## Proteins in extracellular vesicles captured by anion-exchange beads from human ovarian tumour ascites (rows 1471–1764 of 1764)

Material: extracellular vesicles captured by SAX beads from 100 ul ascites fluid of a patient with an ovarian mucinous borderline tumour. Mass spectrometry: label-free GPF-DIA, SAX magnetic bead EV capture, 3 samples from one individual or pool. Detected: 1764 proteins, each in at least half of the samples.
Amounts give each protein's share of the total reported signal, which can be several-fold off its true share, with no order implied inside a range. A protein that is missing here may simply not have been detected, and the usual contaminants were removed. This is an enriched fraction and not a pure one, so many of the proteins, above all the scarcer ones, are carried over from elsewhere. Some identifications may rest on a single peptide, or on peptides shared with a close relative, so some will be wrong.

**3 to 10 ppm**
ACO1 – Cytoplasmic aconitate hydratase
ADAMTSL2 – ADAMTS-like protein 2
AKR7A2 – Aflatoxin B1 aldehyde reductase member 2
APPL1 – DCC-interacting protein 13-alpha
AQP1 – Aquaporin-1
ARFGAP1 – ADP-ribosylation factor GTPase-activating protein 1
ARHGAP4 – Rho GTPase-activating protein 4
ARHGEF10 – Rho guanine nucleotide exchange factor 10
ARIH2 – E3 ubiquitin-protein ligase ARIH2
ARPC5L – Actin-related protein 2/3 complex subunit 5-like protein
ATP1B1 – Sodium/potassium-transporting ATPase subunit beta-1
ATP2B1 – Plasma membrane calcium-transporting ATPase 1
ATP6V1B2 – V-type proton ATPase subunit B, brain isoform
B4GAT1 – Beta-1,4-glucuronyltransferase 1
BAX – Apoptosis regulator BAX
BCAM – Basal cell adhesion molecule
CCAR2 – Cell cycle and apoptosis regulator protein 2
CD163 – Scavenger receptor cysteine-rich type 1 protein M130
CD276 – CD276 antigen
CD63 – CD63 antigen
CD99 – CD99 antigen
CDH13 – Cadherin-13
CDH6 – Cadherin-6
CDK5RAP3 – CDK5 regulatory subunit-associated protein 3
CFHR1 – Complement factor H-related protein 1
CHST10 – Carbohydrate sulfotransferase 10
CHSY3 – Chondroitin sulfate synthase 3
CLTB – Clathrin light chain B
CNTN1 – Contactin-1
COLEC12 – Collectin-12
COPS7B – COP9 signalosome complex subunit 7b
COPZ2 – Coatomer subunit zeta-2
CPVL – Probable serine carboxypeptidase CPVL
CSK – Tyrosine-protein kinase CSK
CTNND1 – Catenin delta-1
CTSH – Pro-cathepsin H
CUL1 – Cullin-1
CUTA – Protein CutA
DCTN5 – Dynactin subunit 5
DDAH2 – Putative hydrolase DDAH2
DDX19A/DDX19B – ATP-dependent RNA helicase DDX19A
DHRS7 – Dehydrogenase/reductase SDR family member 7
DSG2 – Desmoglein-2
DYNC1LI2 – Cytoplasmic dynein 1 light intermediate chain 2
EGFLAM – Pikachurin
EIF1AD – Probable RNA-binding protein EIF1AD
EIF2B2 – Translation initiation factor eIF2B subunit beta
EIF2S2 – Eukaryotic translation initiation factor 2 subunit 2
EIF4H – Eukaryotic translation initiation factor 4H
EMD – Emerin
ENG – Endoglin
EPB41L3 – Band 4.1-like protein 3
EPHX1 – Epoxide hydrolase 1
EPS8 – Epidermal growth factor receptor kinase substrate 8
EPS8L2 – Epidermal growth factor receptor kinase substrate 8-like protein 2
ERP44 – Endoplasmic reticulum resident protein 44
ESYT2 – Extended synaptotagmin-2
FBL – rRNA 2'-O-methyltransferase fibrillarin
FCER1G – High affinity immunoglobulin epsilon receptor subunit gamma
FERMT2 – Fermitin family homolog 2
FLOT1 – Flotillin-1
FOCAD – Focadhesin
GFUS – GDP-L-fucose synthase
GGPS1 – Geranylgeranyl pyrophosphate synthase
GMPPB – Mannose-1-phosphate guanylyltransferase catalytic subunit beta
GPN1 – GPN-loop GTPase 1
GPRC5C – G-protein coupled receptor family C group 5 member C
H2BC26 – Histone H2B type 3-B
HDAC6 – Protein deacetylase HDAC6
HDGFL2 – Hepatoma-derived growth factor-related protein 2
HDLBP – Vigilin
HEXA – Beta-hexosaminidase subunit alpha
HMGN5 – High mobility group nucleosome-binding domain-containing protein 5
HNRNPH1 – Heterogeneous nuclear ribonucleoprotein H
HNRNPH3 – Heterogeneous nuclear ribonucleoprotein H3
HNRNPR – Heterogeneous nuclear ribonucleoprotein R
HPCAL1 – Hippocalcin-like protein 1
HSPA2 – Heat shock-related 70 kDa protein 2
HTT – Huntingtin
IFI30 – Gamma-interferon-inducible lysosomal thiol reductase
IGFBP7 – Insulin-like growth factor-binding protein 7
IGHV1-18 – Immunoglobulin heavy variable 1-18
IGKV6D-21 – Immunoglobulin kappa variable 6D-21
IMPA1 – Inositol monophosphatase 1
IPO9 – Importin-9
KANK2 – KN motif and ankyrin repeat domain-containing protein 2
KIT – Mast/stem cell growth factor receptor Kit
KPNA1 – Importin subunit alpha-5
LFNG – Beta-1,3-N-acetylglucosaminyltransferase lunatic fringe
LGALS8 – Galectin-8
LOXL4 – Lysyl oxidase homolog 4
LSAMP – Limbic system-associated membrane protein
LSM2 – U6 snRNA-associated Sm-like protein LSm2
MAP3K4 – Mitogen-activated protein kinase kinase kinase 4
MCAM – Cell surface glycoprotein MUC18
MMP23B – Matrix metalloproteinase-23
MMRN1 – Multimerin-1
MNDA – Myeloid cell nuclear differentiation antigen
MTA2 – Metastasis-associated protein MTA2
MTHFD1 – C-1-tetrahydrofolate synthase, cytoplasmic
NEU1 – Sialidase-1
NLGN2 – Neuroligin-2
NOLC1 – Nucleolar and coiled-body phosphoprotein 1
NOP2 – 28S rRNA (cytosine(4447)-C(5))-methyltransferase
NPL – N-acetylneuraminate lyase
NRBP1 – Nuclear receptor-binding protein
OAS3 – 2'-5'-oligoadenylate synthase 3
OSBPL9 – Oxysterol-binding protein-related protein 9
OXSR1 – Serine/threonine-protein kinase OSR1
PAFAH1B3 – Platelet-activating factor acetylhydrolase IB subunit alpha1
PCDH12 – Protocadherin-12
PCDHGC3 – Protocadherin gamma-C3
PCSK5 – Proprotein convertase subtilisin/kexin type 5
PDCL3 – Phosducin-like protein 3
PDLIM5 – PDZ and LIM domain protein 5
PELO – Protein pelota homolog
PEPD – Xaa-Pro dipeptidase
PES1 – Pescadillo homolog
PEX19 – Peroxisomal biogenesis factor 19
PIK3CD – Phosphatidylinositol 4,5-bisphosphate 3-kinase catalytic subunit delta isoform
PKN1 – Serine/threonine-protein kinase N1
PLCB2 – 1-phosphatidylinositol 4,5-bisphosphate phosphodiesterase beta-2
PLSCR4 – Phospholipid scramblase 4
PML – Protein PML
PODXL2 – Podocalyxin-like protein 2
PPL – Periplakin
PRB3 – Basic salivary proline-rich protein 3
PRELP – Prolargin
PRPF31 – U4/U6 small nuclear ribonucleoprotein Prp31
PRPF8 – Pre-mRNA-processing-splicing factor 8
PSME2 – Proteasome activator complex subunit 2
PTEN – Phosphatidylinositol 3,4,5-trisphosphate 3-phosphatase and dual-specificity protein phosphatase PTEN
PTPN6 – Tyrosine-protein phosphatase non-receptor type 6
PTPRF – Receptor-type tyrosine-protein phosphatase F
PTPRJ – Receptor-type tyrosine-protein phosphatase eta
PURB – Transcriptional regulator protein Pur-beta
RAB1A – Ras-related protein Rab-1A
RARS1 – Arginine--tRNA ligase, cytoplasmic
RELA – Transcription factor p65
RHOB – Rho-related GTP-binding protein RhoB
RPA2 – Replication protein A 32 kDa subunit
RPN1 – Dolichyl-diphosphooligosaccharide--protein glycosyltransferase subunit 1
SDC2 – Syndecan-2
SEC22B – Vesicle-trafficking protein SEC22b
SF3A1 – Splicing factor 3A subunit 1
SLC34A2 – Sodium-dependent phosphate transport protein 2B
SLC39A10 – Zinc transporter ZIP10
SLC44A1 – Choline transporter-like protein 1
SMC1A – Structural maintenance of chromosomes protein 1A
SMPDL3B – Acid sphingomyelinase-like phosphodiesterase 3b
SNCG – Gamma-synuclein
SNX17 – Sorting nexin-17
SNX27 – Sorting nexin-27
SPN – Leukosialin
SPON1 – Spondin-1
SQSTM1 – Sequestosome-1
SSBP1 – Single-stranded DNA-binding protein, mitochondrial
SSR1 – Translocon-associated protein subunit alpha
ST3GAL4 – CMP-N-acetylneuraminate-beta-galactosamide-alpha-2,3-sialyltransferase 4
ST6GALNAC1 – Alpha-N-acetylgalactosaminide alpha-2,6-sialyltransferase 1
STAT3 – Signal transducer and activator of transcription 3
STRN4 – Striatin-4
STXBP2 – Syntaxin-binding protein 2
TBC1D2B – TBC1 domain family member 2B
TERF2IP – Telomeric repeat-binding factor 2-interacting protein 1
THRAP3 – Thyroid hormone receptor-associated protein 3
TMED8 – Protein TMED8
TMPO – Lamina-associated polypeptide 2, isoform alpha
TNFAIP2 – Tumor necrosis factor alpha-induced protein 2
TOP2B – DNA topoisomerase 2-beta
TPP2 – Tripeptidyl-peptidase 2
TRIP10 – Cdc42-interacting protein 4
TSN – Translin
UBE2Q1 – Ubiquitin-conjugating enzyme E2 Q1
UBE4A – Ubiquitin conjugation factor E4 A
UFM1 – Ubiquitin-fold modifier 1
USP10 – Ubiquitin carboxyl-terminal hydrolase 10
USP47 – Ubiquitin carboxyl-terminal hydrolase 47
VTA1 – Vacuolar protein sorting-associated protein VTA1 homolog
VWC2 – Brorin
WARS1 – Tryptophan--tRNA ligase, cytoplasmic
WASHC2C – WASH complex subunit 2C
WNK1 – Serine/threonine-protein kinase WNK1
YBX1 – Y-box-binding protein 1
ZNF622 – Cytoplasmic 60S subunit biogenesis factor ZNF622

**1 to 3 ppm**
ANGPTL2 – Angiopoietin-related protein 2
APBB1IP – Amyloid beta A4 precursor protein-binding family B member 1-interacting protein
ARFGEF1 – Brefeldin A-inhibited guanine nucleotide-exchange protein 1
ARMH4 – Armadillo-like helical domain-containing protein 4
B3GAT3 – Galactosylgalactosylxylosylprotein 3-beta-glucuronosyltransferase 3
BAG6 – Large proline-rich protein BAG6
CD36 – Platelet glycoprotein 4
CD99L2 – CD99 antigen-like protein 2
CGREF1 – Cell growth regulator with EF hand domain protein 1
CKAP4 – Cytoskeleton-associated protein 4
CRYZ – Quinone oxidoreductase
CSDE1 – Cold shock domain-containing protein E1
CUL2 – Cullin-2
CXADR – Coxsackievirus and adenovirus receptor
DIAPH1 – Protein diaphanous homolog 1
ENTPD6 – Ectonucleoside triphosphate diphosphohydrolase 6
ESD – S-formylglutathione hydrolase
ETFB – Electron transfer flavoprotein subunit beta
EVL – Ena/VASP-like protein
FAM3C – Protein FAM3C
FHIP2A – FHF complex subunit HOOK interacting protein 2A
FSTL3 – Follistatin-related protein 3
FYCO1 – FYVE and coiled-coil domain-containing protein 1
GFPT2 – Glutamine--fructose-6-phosphate aminotransferase [isomerizing] 2
GLO1 – Lactoylglutathione lyase
GMIP – GEM-interacting protein
H1-4/H1-3/H1-2 – Histone H1.4
HEBP2 – Heme-binding protein 2
HNRNPA3 – Heterogeneous nuclear ribonucleoprotein A3
HNRNPF – Heterogeneous nuclear ribonucleoprotein F
HNRNPL – Heterogeneous nuclear ribonucleoprotein L
HSPH1 – Heat shock protein 105 kDa
HYI – Putative hydroxypyruvate isomerase
IFIT2 – Interferon-induced protein with tetratricopeptide repeats 2
IGHV1-69 – Immunoglobulin heavy variable 1-69
IGLV4-69 – Immunoglobulin lambda variable 4-69
IKBKB – Inhibitor of nuclear factor kappa-B kinase subunit beta
IL1R1 – Interleukin-1 receptor type 1
KIF13A – Kinesin-like protein KIF13A
LEP – Leptin
LOXL1 – Lysyl oxidase homolog 1
LRRK1 – Leucine-rich repeat serine/threonine-protein kinase 1
LUC7L3 – Luc7-like protein 3
MAP1B – Microtubule-associated protein 1B
MAPRE2 – Microtubule-associated protein RP/EB family member 2
MPDZ – Multiple PDZ domain protein
MYD88 – Myeloid differentiation primary response protein MyD88
MYO1F – Unconventional myosin-If
MYO5A – Unconventional myosin-Va
MYO9B – Unconventional myosin-IXb
NAPRT – Nicotinate phosphoribosyltransferase
NCBP3 – Nuclear cap-binding protein subunit 3
NCK1 – SH2/SH3 adapter protein NCK1
NONO – Non-POU domain-containing octamer-binding protein
PICALM – Phosphatidylinositol-binding clathrin assembly protein
PIP5K1C – Phosphatidylinositol 4-phosphate 5-kinase type-1 gamma
PLA2G7 – Platelet-activating factor acetylhydrolase
PLAA – Phospholipase A-2-activating protein
PLAT – Tissue-type plasminogen activator
PREX1 – Phosphatidylinositol 3,4,5-trisphosphate-dependent Rac exchanger 1 protein
PTGR1 – Prostaglandin reductase 1
PXDN – Peroxidasin homolog
RBM25 – RNA-binding protein 25
RTN3 – Reticulon-3
SARNP – SAP domain-containing ribonucleoprotein
SCFD1 – Sec1 family domain-containing protein 1
SCPEP1 – Retinoid-inducible serine carboxypeptidase
SGTA – Small glutamine-rich tetratricopeptide repeat-containing protein alpha
SKP1 – S-phase kinase-associated protein 1
SLC1A5 – Neutral amino acid transporter B(0)
SLTM – SAFB-like transcription modulator
SNAP23 – Synaptosomal-associated protein 23
SPART – Spartin
SRP72 – Signal recognition particle subunit SRP72
SYAP1 – Synapse-associated protein 1
TAOK1 – Serine/threonine-protein kinase TAO1
TBC1D10A – TBC1 domain family member 10A
TES – Testin
TKFC – Triokinase/FMN cyclase
TMEM98 – Transmembrane protein 98
TUT7 – Terminal uridylyltransferase 7
UBE2K – Ubiquitin-conjugating enzyme E2 K
UBQLN2 – Ubiquilin-2
UPF1 – Regulator of nonsense transcripts 1
WDR37 – WD repeat-containing protein 37
WDR44 – WD repeat-containing protein 44
WDR81 – WD repeat-containing protein 81
XRCC1 – DNA repair protein XRCC1
ZC3HAV1 – Zinc finger CCCH-type antiviral protein 1

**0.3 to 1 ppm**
ADGRE5 – Adhesion G protein-coupled receptor E5
CCDC43 – Coiled-coil domain-containing protein 43
CD151 – CD151 antigen
CNN2 – Calponin-2
CNRIP1 – CB1 cannabinoid receptor-interacting protein 1
DNAJC21 – DnaJ homolog subfamily C member 21
DOK2 – Docking protein 2
FN3KRP – Ketosamine-3-kinase
GABARAPL2 – Gamma-aminobutyric acid receptor-associated protein-like 2
GBP1 – Guanylate-binding protein 1
IGLV4-60 – Immunoglobulin lambda variable 4-60
KIF1C – Kinesin-like protein KIF1C
MBP – Myelin basic protein
PROM1 – Prominin-1
PTPN11 – Tyrosine-protein phosphatase non-receptor type 11
SLC4A1AP – Kanadaptin
SMARCD2 – SWI/SNF-related matrix-associated actin-dependent regulator of chromatin subfamily D member 2
TRAPPC11 – Trafficking protein particle complex subunit 11
UBE2H – Ubiquitin-conjugating enzyme E2 H
UPF2 – Regulator of nonsense transcripts 2